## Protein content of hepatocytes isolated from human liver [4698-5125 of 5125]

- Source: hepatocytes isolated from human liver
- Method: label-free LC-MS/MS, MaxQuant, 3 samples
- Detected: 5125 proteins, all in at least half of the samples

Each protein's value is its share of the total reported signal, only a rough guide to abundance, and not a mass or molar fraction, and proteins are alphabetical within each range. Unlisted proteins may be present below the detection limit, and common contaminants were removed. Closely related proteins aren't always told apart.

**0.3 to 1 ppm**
- AACS Acetoacetyl-CoA synthetase
- ABCC10 ATP-binding cassette sub-family C member 10
- ABT1 Activator of basal transcription 1
- ADARB1 Double-stranded RNA-specific editase 1
- ADCK1 AarF domain-containing protein kinase 1
- ADGRF5 Adhesion G protein-coupled receptor F5
- ADPRS ADP-ribosylhydrolase ARH3
- AFG2A ATPase family gene 2 protein homolog A
- AHR Aryl hydrocarbon receptor
- AIDA Axin interactor, dorsalization-associated protein
- AK6 Adenylate kinase isoenzyme 6
- AKTIP AKT-interacting protein
- ANAPC4 Anaphase-promoting complex subunit 4
- AP1S2 AP-1 complex subunit sigma-2
- APC Adenomatous polyposis coli protein
- ARHGAP21 Rho GTPase-activating protein 21
- ARHGEF28 Rho guanine nucleotide exchange factor 28
- ARID1B AT-rich interactive domain-containing protein 1B
- ARL5A/ARL5B ADP-ribosylation factor-like protein 5A
- ARPP19 cAMP-regulated phosphoprotein 19
- ASH2L Set1/Ash2 histone methyltransferase complex subunit ASH2
- ATAT1 Alpha-tubulin N-acetyltransferase 1
- ATE1 Arginyl-tRNA--protein transferase 1
- ATF6 Cyclic AMP-dependent transcription factor ATF-6 alpha
- ATP6V0D2 V-type proton ATPase subunit d 2
- ATP9B Probable phospholipid-transporting ATPase IIB
- B3GLCT Beta-1,3-glucosyltransferase
- BAG1 BAG family molecular chaperone regulator 1
- BAG4 BAG family molecular chaperone regulator 4
- BCL2L1 Bcl-2-like protein 1
- BECN1 Beclin-1
- BLNK B-cell linker protein
- BLOC1S2 Biogenesis of lysosome-related organelles complex 1 subunit 2
- BMP2K BMP-2-inducible protein kinase
- BOLA1 BolA-like protein 1
- BOLA3 BolA-like protein 3
- BRK1 Protein BRICK1
- BTBD2 BTB/POZ domain-containing protein 2
- BTN3A3 Butyrophilin subfamily 3 member A3
- C17orf75 Protein Njmu-R1
- C1orf174 UPF0688 protein C1orf174
- CAMK2G Calcium/calmodulin-dependent protein kinase type II subunit gamma
- CAMKK2 Calcium/calmodulin-dependent protein kinase kinase 2
- CAPN7 Calpain-7
- CARNMT1 Carnosine N-methyltransferase
- CCDC137 Coiled-coil domain-containing protein 137
- CCDC93 Coiled-coil domain-containing protein 93
- CCNL1 Cyclin-L1
- CDC37L1 Hsp90 co-chaperone Cdc37-like 1
- CDC42EP1 Cdc42 effector protein 1
- CDK12 Cyclin-dependent kinase 12
- CDK2 Cyclin-dependent kinase 2
- CDK6 Cyclin-dependent kinase 6
- CERT1 Ceramide transfer protein
- CHD1 Chromodomain-helicase-DNA-binding protein 1
- CHD2 Chromodomain-helicase-DNA-binding protein 2
- CHKB Choline/ethanolamine kinase
- CIAO2B Cytosolic iron-sulfur assembly component 2B
- CIAPIN1 Anamorsin
- CLN5 Bis(monoacylglycero)phosphate synthase CLN5
- CLN8 Protein CLN8
- CLOCK Circadian locomoter output cycles protein kaput
- CLP1 Polyribonucleotide 5'-hydroxyl-kinase Clp1
- CNOT10 CCR4-NOT transcription complex subunit 10
- CNTRL Centriolin
- COA1 Cytochrome c oxidase assembly factor 1 homolog
- COA7 Cytochrome c oxidase assembly factor 7
- COMMD7 COMM domain-containing protein 7
- CPNE8 Copine-8
- CRLS1 Cardiolipin synthase (CMP-forming)
- CTPS2 CTP synthase 2
- CUTA Protein CutA
- CUTC Copper homeostasis protein cutC homolog
- CWC25 Pre-mRNA-splicing factor CWC25 homolog
- CXorf38 Uncharacterized protein CXorf38
- CYP26A1 Cytochrome P450 26A1
- DAAM1 Disheveled-associated activator of morphogenesis 1
- DCAF10 DDB1- and CUL4-associated factor 10
- DCAF6 DDB1- and CUL4-associated factor 6
- DCP2 m7GpppN-mRNA hydrolase
- DCTN5 Dynactin subunit 5
- DENND2B DENN domain-containing protein 2B
- DENND4A C-myc promoter-binding protein
- DHX58 ATP-dependent RNA helicase DHX58
- DIMT1 Dimethyladenosine transferase
- DIPK2A Divergent protein kinase domain 2A
- DNAAF10 Dynein axonemal assembly factor 10
- DNASE2 Deoxyribonuclease-2-alpha
- DPH1 2-(3-amino-3-carboxypropyl)histidine synthase subunit 1
- DRAP1 Dr1-associated corepressor
- DTD1 D-aminoacyl-tRNA deacylase 1
- EBAG9 Receptor-binding cancer antigen expressed on SiSo cells
- EEF2K Eukaryotic elongation factor 2 kinase
- EIPR1 EARP and GARP complex-interacting protein 1
- ELP3 Elongator complex protein 3
- ELP6 Elongator complex protein 6
- EML3 Echinoderm microtubule-associated protein-like 3
- ENGASE Cytosolic endo-beta-N-acetylglucosaminidase
- ENPP4 Bis(5'-adenosyl)-triphosphatase ENPP4
- EPHB4 Ephrin type-B receptor 4
- ERCC3 General transcription and DNA repair factor IIH helicase/translocase subunit XPB
- EVI5 Ecotropic viral integration site 5 protein homolog
- EXOSC7 Exosome complex component RRP42
- FAM171A1 Protein FAM171A1
- FASTKD1 FAST kinase domain-containing protein 1, mitochondrial
- FBXL20 F-box/LRR-repeat protein 20
- FBXO3 F-box only protein 3
- FCHO2 F-BAR domain only protein 2
- FICD Protein adenylyltransferase FICD
- FMO1 Flavin-containing monooxygenase 1
- FNBP1L Formin-binding protein 1-like
- FNBP4 Formin-binding protein 4
- GATC Glutamyl-tRNA(Gln) amidotransferase subunit C, mitochondrial
- GBP2 Guanylate-binding protein 2
- GCGR Glucagon receptor
- GDPD1 Lysophospholipase D GDPD1
- GEMIN8 Gem-associated protein 8
- GORAB RAB6-interacting golgin
- GPS2 G protein pathway suppressor 2
- GRAMD1A Protein Aster-A
- GSK3B Glycogen synthase kinase-3 beta
- GSTA4 Glutathione S-transferase A4
- GTF2A2 Transcription initiation factor IIA subunit 2
- GTF2H2C/GTF2H2 General transcription factor IIH subunit 2-like protein
- GTF2H4 General transcription factor IIH subunit 4
- GTF3C3 General transcription factor 3C polypeptide 3
- H3BQ15 N-acetylglucosamine-6-phosphate deacetylase
- HECTD4 Probable E3 ubiquitin-protein ligase HECTD4
- HELZ Probable helicase with zinc finger domain
- HGFAC Hepatocyte growth factor activator serine protease
- HNF1A/HNF1B Hepatocyte nuclear factor 1-alpha
- HSPA14 Heat shock 70 kDa protein 14
- IBTK Inhibitor of Bruton tyrosine kinase
- IFIH1 Interferon-induced helicase C domain-containing protein 1
- IFRD2 Interferon-related developmental regulator 2
- IGFBP2 Insulin-like growth factor-binding protein 2
- IKBKG NF-kappa-B essential modulator
- ILKAP Integrin-linked kinase-associated serine/threonine phosphatase 2C
- IMP4 U3 small nucleolar ribonucleoprotein protein IMP4
- IMPA2 Inositol monophosphatase 2
- INO80 Chromatin-remodeling ATPase INO80
- INO80C INO80 complex subunit C
- INPP5A Inositol polyphosphate-5-phosphatase A
- INTS14 Integrator complex subunit 14
- IPO11 Importin-11
- IRAK1 Interleukin-1 receptor-associated kinase 1
- IRF2BP1 Interferon regulatory factor 2-binding protein 1
- IRS2 Insulin receptor substrate 2
- KCTD3 BTB/POZ domain-containing protein KCTD3
- KDM5C Lysine-specific demethylase 5C
- KIF1B Kinesin-like protein KIF1B
- KIFBP KIF-binding protein
- KIFC3 Kinesin-like protein KIFC3
- KLB Beta-klotho
- KLHDC7A Kelch domain-containing protein 7A
- LENG9 Leukocyte receptor cluster member 9
- LMBRD1 Lysosomal cobalamin transport escort protein LMBD1
- LPIN3 Phosphatidate phosphatase LPIN3
- LSM1 U6 snRNA-associated Sm-like protein LSm1
- LUC7L Putative RNA-binding protein Luc7-like 1
- MAGI3 Membrane-associated guanylate kinase, WW and PDZ domain-containing protein 3
- MALSU1 Mitochondrial assembly of ribosomal large subunit protein 1
- MARK3 MAP/microtubule affinity-regulating kinase 3
- MAST3 Microtubule-associated serine/threonine-protein kinase 3
- MBTPS1 Membrane-bound transcription factor site-1 protease
- MED15 Mediator of RNA polymerase II transcription subunit 15
- MED23 Mediator of RNA polymerase II transcription subunit 23
- MED30 Mediator of RNA polymerase II transcription subunit 30
- MED4 Mediator of RNA polymerase II transcription subunit 4
- METTL14 N(6)-adenosine-methyltransferase non-catalytic subunit METTL14
- METTL26 Methyltransferase-like 26
- MFSD8 Major facilitator superfamily domain-containing protein 8
- MIB1 E3 ubiquitin-protein ligase MIB1
- MIGA1 Mitoguardin 1
- MINK1 Misshapen-like kinase 1
- MLLT1 Protein ENL
- MON1B Vacuolar fusion protein MON1 homolog B
- MRGPRF Mas-related G-protein coupled receptor member F
- MRM1 rRNA methyltransferase 1, mitochondrial
- MROH1 Maestro heat-like repeat-containing protein family member 1
- MSH6 DNA mismatch repair protein Msh6
- MTERF4 Transcription termination factor 4, mitochondrial
- MTRF1L Peptide chain release factor 1-like, mitochondrial
- NAA10 N-alpha-acetyltransferase 10
- NAA35 N-alpha-acetyltransferase 35, NatC auxiliary subunit
- NAT1 Arylamine N-acetyltransferase 1
- NCOA6 Nuclear receptor coactivator 6
- NCOR1 Nuclear receptor corepressor 1
- NCOR2 Nuclear receptor corepressor 2
- NDUFB2 NADH dehydrogenase [ubiquinone] 1 beta subcomplex subunit 2, mitochondrial
- NELFCD Negative elongation factor C/D
- NEU4 Sialidase-4
- NF1 Neurofibromin
- NF2 Merlin
- NFATC2 Nuclear factor of activated T-cells, cytoplasmic 2
- NFYC Nuclear transcription factor Y subunit gamma
- NGRN Neugrin
- NHSL3 NHS-like protein 3
- NID1 Nidogen-1
- NISCH Nischarin
- NOB1 RNA-binding protein NOB1
- NOL11 Nucleolar protein 11
- NOTCH2 Neurogenic locus notch homolog protein 2
- NOTCH3 Neurogenic locus notch homolog protein 3
- NR2C2AP Nuclear receptor 2C2-associated protein
- NR3C1 Glucocorticoid receptor
- NSMCE4A Non-structural maintenance of chromosomes element 4 homolog A
- NUP35 Nucleoporin NUP35
- OARD1 ADP-ribose glycohydrolase OARD1
- OGFOD2 2-oxoglutarate and iron-dependent oxygenase domain-containing protein 2
- P3H2 Prolyl 3-hydroxylase 2
- PAAF1 Proteasomal ATPase-associated factor 1
- PAGR1 PAXIP1-associated glutamate-rich protein 1
- PAK1IP1 p21-activated protein kinase-interacting protein 1
- PARP16 Protein mono-ADP-ribosyltransferase PARP16
- PATL1 Protein PAT1 homolog 1
- PAXBP1 PAX3- and PAX7-binding protein 1
- PCF11 Pre-mRNA cleavage complex 2 protein Pcf11
- PHAF1 Phagosome assembly factor 1
- PHIP PH-interacting protein
- PIKFYVE 1-phosphatidylinositol 3-phosphate 5-kinase
- PITPNM1 Membrane-associated phosphatidylinositol transfer protein 1
- PLA2G15 Lysosomal phospholipase A and acyltransferase
- PLEKHA1 Pleckstrin homology domain-containing family A member 1
- POGLUT2 Protein O-glucosyltransferase 2
- POLR1A DNA-directed RNA polymerase I subunit RPA1
- POLR1E DNA-directed RNA polymerase I subunit RPA49
- POLR1F DNA-directed RNA polymerase I subunit RPA43
- POLR3E DNA-directed RNA polymerase III subunit RPC5
- POM121 Nuclear envelope pore membrane protein POM 121
- PORCN Protein-serine O-palmitoleoyltransferase porcupine
- POU2F1 POU domain, class 2, transcription factor 1
- PPHLN1 Periphilin-1
- PPIL4 Peptidyl-prolyl cis-trans isomerase-like 4
- PPP1R13L RelA-associated inhibitor
- PPP4R3B Serine/threonine-protein phosphatase 4 regulatory subunit 3B
- PPP6R1 Serine/threonine-protein phosphatase 6 regulatory subunit 1
- PPT2 Lysosomal thioesterase PPT2
- PRKAA2 5'-AMP-activated protein kinase catalytic subunit alpha-2
- PRNP Major prion protein
- PROSER2 Proline and serine-rich protein 2
- PRPF38B Pre-mRNA-splicing factor 38B
- PRPF39 Pre-mRNA-processing factor 39
- PRRC2B Protein PRRC2B
- PSEN1 Presenilin-1
- PSME3IP1 PSME3-interacting protein
- PSTPIP2 Proline-serine-threonine phosphatase-interacting protein 2
- PUS3 tRNA pseudouridine(38/39) synthase
- PUSL1 tRNA pseudouridine synthase-like 1
- PWP1 Periodic tryptophan protein 1 homolog
- RABL2A/RABL2B Rab-like protein 2A
- RBBP6 E3 ubiquitin-protein ligase RBBP6
- RBL2 Retinoblastoma-like protein 2
- RBM15B Putative RNA-binding protein 15B
- RCCD1 RCC1 domain-containing protein 1
- RCL1 RNA 3'-terminal phosphate cyclase-like protein
- RFC1 Replication factor C subunit 1
- RFC4 Replication factor C subunit 4
- RHEB GTP-binding protein Rheb
- RIF1 Telomere-associated protein RIF1
- RNF126 E3 ubiquitin-protein ligase RNF126
- RNF139 E3 ubiquitin-protein ligase RNF139
- RNF26 E3 ubiquitin-protein ligase RNF26
- RNPC3 RNA-binding region-containing protein 3
- RPE Ribulose-phosphate 3-epimerase
- RPL26L1 Ribosomal protein uL24-like
- RPRD2 Regulation of nuclear pre-mRNA domain-containing protein 2
- RPS6KA4 Ribosomal protein S6 kinase alpha-4
- RRP15 RRP15-like protein
- RRP36 Ribosomal RNA processing protein 36 homolog
- RXRB Retinoic acid receptor RXR-beta
- S1PR2 Sphingosine 1-phosphate receptor 2
- SBF2 Myotubularin-related protein 13
- SCAF8 SR-related and CTD-associated factor 8
- SCAMP4 Secretory carrier-associated membrane protein 4
- SDC2 Syndecan-2
- SENP3 Sentrin-specific protease 3
- SGF29 SAGA-associated factor 29
- SGMS1 Phosphatidylcholine:ceramide cholinephosphotransferase 1
- SH3BGRL Adapter SH3BGRL
- SH3D19 SH3 domain-containing protein 19
- SHOC2 Leucine-rich repeat protein SHOC-2
- SIK3 Serine/threonine-protein kinase SIK3
- SLC19A2 Thiamine transporter 1
- SLC20A1 Sodium-dependent phosphate transporter 1
- SLC25A19 Mitochondrial thiamine pyrophosphate carrier
- SLC25A28 Mitoferrin-2
- SLC25A30 Kidney mitochondrial carrier protein 1
- SLC25A32 Solute carrier family 25 member 32
- SLC35C2 Solute carrier family 35 member C2
- SLC38A7 Sodium-coupled neutral amino acid transporter 7
- SLC39A5 Zinc transporter ZIP5
- SLC48A1 Heme transporter HRG1
- SLC4A1AP Kanadaptin
- SLC66A2 Solute carrier family 66 member 2
- SLCO4C1 Solute carrier organic anion transporter family member 4C1
- SLU7 Pre-mRNA-splicing factor SLU7
- SLX9 Ribosome biogenesis protein SLX9 homolog
- SMPD3 Sphingomyelin phosphodiesterase 3
- SMYD3 Histone-lysine N-methyltransferase SMYD3
- SPAG7 Sperm-associated antigen 7
- SPATA13 Spermatogenesis-associated protein 13
- SPP2 Secreted phosphoprotein 24
- SPTB Spectrin beta chain, erythrocytic
- SPTY2D1 Protein SPT2 homolog
- STAM Signal transducing adapter molecule 1
- STAMBP STAM-binding protein
- STARD3 StAR-related lipid transfer protein 3
- STAT5B Signal transducer and activator of transcription 5B
- STEAP1/STEAP1B STEAP1 protein
- STK25 Serine/threonine-protein kinase 25
- STYX Serine/threonine/tyrosine-interacting protein
- TAB1 TGF-beta-activated kinase 1 and MAP3K7-binding protein 1
- TAF5L TAF5-like RNA polymerase II p300/CBP-associated factor-associated factor 65 kDa subunit 5L
- TAF6 Transcription initiation factor TFIID subunit 6
- TARS3 Threonine--tRNA ligase 2, cytoplasmic
- TBC1D10A TBC1 domain family member 10A
- TBC1D2B TBC1 domain family member 2B
- TBP/TBPL2 TATA-box-binding protein
- TERF2IP Telomeric repeat-binding factor 2-interacting protein 1
- TGFBRAP1 Transforming growth factor-beta receptor-associated protein 1
- THAP11 THAP domain-containing protein 11
- THOC3 THO complex subunit 3
- THOC5 THO complex subunit 5
- TLK2/TLK1 Serine/threonine-protein kinase tousled-like 2
- TMEM101 Transmembrane protein 101
- TMEM131 Transmembrane protein 131
- TMEM184C Transmembrane protein 184C
- TMEM223 Transmembrane protein 223
- TNK2 Activated CDC42 kinase 1
- TOM1L2 TOM1-like protein 2
- TOP3A DNA topoisomerase 3-alpha
- TRAPPC2/TRAPPC2B Trafficking protein particle complex subunit 2
- TRUB1 Pseudouridylate synthase TRUB1
- TSC2 Tuberin
- TSPAN4 Tetraspanin-4
- TUBGCP4 Gamma-tubulin complex component 4
- TUT7 Terminal uridylyltransferase 7
- UBAP2 Ubiquitin-associated protein 2
- UBE2G1 Ubiquitin-conjugating enzyme E2 G1
- UBE2H Ubiquitin-conjugating enzyme E2 H
- UBE2Z Ubiquitin-conjugating enzyme E2 Z
- UBE4B Ubiquitin conjugation factor E4 B
- UBFD1 Ubiquitin domain-containing protein UBFD1
- UCK2 Uridine-cytidine kinase 2
- URB2 Unhealthy ribosome biogenesis protein 2 homolog
- USP33 Ubiquitin carboxyl-terminal hydrolase 33
- USP4 Ubiquitin carboxyl-terminal hydrolase 4
- UTP25 U3 small nucleolar RNA-associated protein 25 homolog
- VAMP4 Vesicle-associated membrane protein 4
- VAV3 Guanine nucleotide exchange factor VAV3
- VEZF1 Vascular endothelial zinc finger 1
- VIRMA Protein virilizer homolog
- VPS13B Intermembrane lipid transfer protein VPS13B
- VPS37A Vacuolar protein sorting-associated protein 37A
- VPS41 Vacuolar protein sorting-associated protein 41 homolog
- VPS4A Vacuolar protein sorting-associated protein 4A
- WDR20 WD repeat-containing protein 20
- WDR26 WD repeat-containing protein 26
- WDR6 tRNA (34-2'-O)-methyltransferase regulator WDR6
- WDR70 WD repeat-containing protein 70
- WDR74 WD repeat-containing protein 74
- WNK2 Serine/threonine-protein kinase WNK2
- XPO5 Exportin-5
- YRDC Threonylcarbamoyl-AMP synthase
- ZDHHC14 Palmitoyltransferase ZDHHC14
- ZGPAT Zinc finger CCCH-type with G patch domain-containing protein
- ZNF384 Zinc finger protein 384
- ZNF451 E3 SUMO-protein ligase ZNF451
- ZNF592 Zinc finger protein 592
- ZNF787 Zinc finger protein 787

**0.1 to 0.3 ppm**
- ADGRG6 Adhesion G-protein coupled receptor G6
- ALS2CL ALS2 C-terminal-like protein
- ANKS1A Ankyrin repeat and SAM domain-containing protein 1A
- BRWD1 Bromodomain and WD repeat-containing protein 1
- BTBD1 BTB/POZ domain-containing protein 1
- CASP10 Caspase-10
- CDK5RAP1 Mitochondrial tRNA methylthiotransferase CDK5RAP1
- CIC Protein capicua homolog
- CNOT4 CCR4-NOT transcription complex subunit 4
- CREBBP CREB-binding protein
- CTDSPL2 CTD small phosphatase-like protein 2
- DCP1B mRNA-decapping enzyme 1B
- DGKQ Diacylglycerol kinase theta
- DIPK1A Divergent protein kinase domain 1A
- DOP1A Protein DOP1A
- ERCC6/PGBD3 DNA excision repair protein ERCC-6
- HPS6 BLOC-2 complex member HPS6
- INO80B INO80 complex subunit B
- KCT2 Keratinocyte-associated transmembrane protein 2
- KIF21A Kinesin-like protein KIF21A
- LENG1 Leukocyte receptor cluster member 1
- LMBR1 Limb region 1 protein homolog
- LMTK2 Serine/threonine-protein kinase LMTK2
- LRRIQ4 Leucine-rich repeat and IQ domain-containing protein 4
- MICU3 Calcium uptake protein 3, mitochondrial
- MTHFR Methylenetetrahydrofolate reductase (NADPH)
- NFIX Nuclear factor 1 X-type
- NKRF NF-kappa-B-repressing factor
- NME4 Nucleoside diphosphate kinase, mitochondrial
- NR1H2 Oxysterols receptor LXR-beta
- OTUD7B OTU domain-containing protein 7B
- PACS2 Phosphofurin acidic cluster sorting protein 2
- PDE8A High affinity cAMP-specific and IBMX-insensitive 3',5'-cyclic phosphodiesterase 8A
- PIK3CB Phosphatidylinositol 4,5-bisphosphate 3-kinase catalytic subunit beta isoform
- POLR1G DNA-directed RNA polymerase I subunit RPA34
- RMC1 Regulator of MON1-CCZ1 complex
- RUFY3 Protein RUFY3
- SESN3 Sestrin-3
- SETDB1 Histone-lysine N-methyltransferase SETDB1
- SH2B1 SH2B adapter protein 1
- SIGIRR Single Ig IL-1-related receptor
- SLC25A33 Solute carrier family 25 member 33
- STOML1 Stomatin-like protein 1
- TAF2 Transcription initiation factor TFIID subunit 2
- TMEM209 Transmembrane protein 209
- TRAPPC6B Trafficking protein particle complex subunit 6B
- TRIM24 Transcription intermediary factor 1-alpha
- TTC31 Tetratricopeptide repeat protein 31
- UBE2Q1 Ubiquitin-conjugating enzyme E2 Q1
- UTP18 U3 small nucleolar RNA-associated protein 18 homolog
- XYLT2 Xylosyltransferase 2
- ZBTB9 Zinc finger and BTB domain-containing protein 9
- ZFP36L1 mRNA decay activator protein ZFP36L1
- ZFPM1 Zinc finger protein ZFPM1
- ZNF579 Zinc finger protein 579
- ZNF652 Zinc finger protein 652

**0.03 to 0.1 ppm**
- ZNF511 Zinc finger protein 511